# Chaperonin 60 subunit beta 2, chloroplastic (CPN60B2), Arabidopsis thaliana

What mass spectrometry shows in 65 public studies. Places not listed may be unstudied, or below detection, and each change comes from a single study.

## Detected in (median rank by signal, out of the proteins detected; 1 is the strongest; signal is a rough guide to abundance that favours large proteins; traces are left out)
embryo [rank 24 of 1900 (1 study)]
seedling (Arabidopsis thaliana with Actinacidiphila bryophytorum) [rank 35 of 2400 (1 study)]
seedling (Arabidopsis thaliana with Actinacidiphila cocklensis) [rank 37 of 2400 (1 study)]
cultured cells [rank 100 of 3500 (3 studies, 40 to 3200)]
mature pollen [rank 280 of 3700 (1 study)]
seedling [rank 420 of 3800 (19 studies, middle half 300 to 750)]
whole plant [rank 480 of 4600 (5 studies, 21 to 1000)]
shoot [rank 720 of 4100 (6 studies, 260 to 2200)]
rosette [rank 650 of 3100 (4 studies, 53 to 1000)]
leaf [rank 620 of 2500 (13 studies, middle half 390 to 960)]
cell suspension culture [rank 930 of 4800 (1 study)]
seed [rank 1600 of 7800 (1 study)]
root [rank 1600 of 4800 (5 studies, 290 to 5000)]
dry seed [rank 1500 of 2800 (1 study)]
leaf epidermis [rank 2200 of 3700 (1 study)]

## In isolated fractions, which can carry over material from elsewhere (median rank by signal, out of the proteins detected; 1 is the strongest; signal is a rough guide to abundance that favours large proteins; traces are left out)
cell suspension culture, soluble fraction [rank 290 of 6000 (1 study)]
shoot, thylakoids [rank 420 of 2600 (1 study)]
cotyledon, soluble fraction [rank 490 of 1800 (1 study)]
chloroplasts [rank 830 of 3700 (1 study)]
leaf, membranes [rank 760 of 2600 (1 study)]
hypocotyl, cytosol [rank 870 of 2900 (1 study)]

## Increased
seeds of Arabidopsis thaliana Col-0; 48 h vs 26 h after imbibition: 6.7x (n=3)
seeds of Arabidopsis thaliana Col-0; 72 h vs 48 h after imbibition: 2.1x (n=3)
seeds of Arabidopsis thaliana accession Col-0; imbibed (48 h) vs after-ripened seeds, monosomal fraction: 6.7x (n=3)
seedlings of Arabidopsis thaliana Col-0; clpc1 mutant vs wild type: 2.2x (n=3)
seedlings of Arabidopsis thaliana Col-0; gun1-101 clpc1 double mutant (20 days) vs wild type (11 days): 3.2x (n=3)
whole seedlings of Arabidopsis thaliana Col-0 grown 3 days in the dark; 12 h white light vs 0 h (etiolated): 1.5x (n=3)
whole seedlings of Arabidopsis thaliana Col-0 grown 3 days in the dark; 24 h white light vs 0 h (etiolated): 2.6x (n=3)
whole seedlings of Arabidopsis thaliana Col-0 grown 3 days in the dark; 48 h white light vs 0 h (etiolated): 3x (n=3)
whole seedlings of Arabidopsis thaliana Col-0 grown 3 days in the dark; 72 h white light vs 0 h (etiolated): 3.4x (n=3)
whole seedlings of Arabidopsis thaliana Col-0 grown 3 days in the dark; 96 h white light vs 0 h (etiolated): 3.6x (n=3)

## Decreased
seeds of Arabidopsis thaliana accession Cvi-0 vs seeds of Arabidopsis thaliana accession Col-0; Cvi-0 vs Col-0, imbibed seeds, monosomal fraction: 5.2x (n=3)
seeds of Arabidopsis thaliana accession Cvi-0 vs seeds of Arabidopsis thaliana accession Col-0; Cvi-0 vs Col-0, imbibed seeds, polysomal fraction: 2.4x (n=3)
Arabidopsis thaliana Col-0 plants; nitrogen starvation vs control with nitrogen: 2.3x (n=4)
Arabidopsis thaliana plants; nitrogen starvation vs control with nitrogen, in atg5 knockout: 3.6x (n=4)
Arabidopsis thaliana plants; nitrogen starvation vs control with nitrogen, in atg7 knockout: 2.5x (n=4)
Arabidopsis thaliana plants; nitrogen starvation vs control with nitrogen, in atg8 nine-gene mutant: 2.8x (n=4)

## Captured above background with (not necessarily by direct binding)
streptavidin pull-downs of biotinylated proteins from Arabidopsis thaliana seedlings; Turbo-FMT pull-down vs Turbo-YFP pull-down: 53x (n=3)
streptavidin pull-downs from biotin-treated Arabidopsis thaliana seedlings expressing TurboID fusions; ACINUS ΔRSB-TurboID pull-down vs YFP-TurboID control: 2.6x (n=3)